# A8K6V3 cDNA FLJ78677, highly similar to Homo sapiens splicing factor 3b, subunit 3, 130kDa (SF3B3), mRNA in Homo sapiens

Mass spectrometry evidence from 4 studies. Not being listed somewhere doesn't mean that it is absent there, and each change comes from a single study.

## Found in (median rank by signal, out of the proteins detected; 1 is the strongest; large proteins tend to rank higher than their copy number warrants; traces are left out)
* gingival fibroblasts (Homo sapiens with Human alphaherpesvirus 1)  #670 of 5200 (1 study)
* coronary artery smooth muscle cells  #970 of 3600 (2 studies, 940 to 1000)
* hTERT-BJ-5ta fibroblasts  #1300 of 2300 (1 study)